Note:Similar to CCS1 Superoxide dismutase 1 copper chaperone (Yarrowia lipolytica (strain CLIB 122 / E 150)) (CCS1), Yarrowia lipolytica

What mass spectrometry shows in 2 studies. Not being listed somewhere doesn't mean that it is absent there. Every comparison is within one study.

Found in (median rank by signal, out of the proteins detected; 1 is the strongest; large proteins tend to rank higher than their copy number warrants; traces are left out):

* cultured cells  rank 1700 of 4300 (2 studies, 1500 to 1800)

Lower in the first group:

* 29 h vs 8 h [Yarrowia lipolytica W29 cells in a time-course culture]: 1.4-fold (n=2)
* 50 h vs 8 h [Yarrowia lipolytica W29 cells in a time-course culture]: 1.9-fold (n=3)